## SecB-like chaperone Rv1957 (secBL), Mycobacterium tuberculosis

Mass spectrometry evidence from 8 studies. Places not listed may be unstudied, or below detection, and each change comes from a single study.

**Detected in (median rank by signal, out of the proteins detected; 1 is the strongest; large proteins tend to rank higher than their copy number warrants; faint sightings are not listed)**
- cultured cells	rank 1200 of 2500 (5 studies, 980 to 1500)

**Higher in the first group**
- zinc-limited vs zinc-replete medium, in Mycobacterium tuberculosis H37Rv cultures in Sauton's medium: 3.3x (n=3)
- corramycin (0.125x MIC, 5 d) vs DMSO, in Mycobacterium tuberculosis H37Ra cells grown in 7H9 medium with OADC: 2.8x (n=4)
- acid stress pH 4.5 vs pH 6.5, in culture filtrate of Mycobacterium tuberculosis clinical isolate S169 cultures: 1.7x (n=3)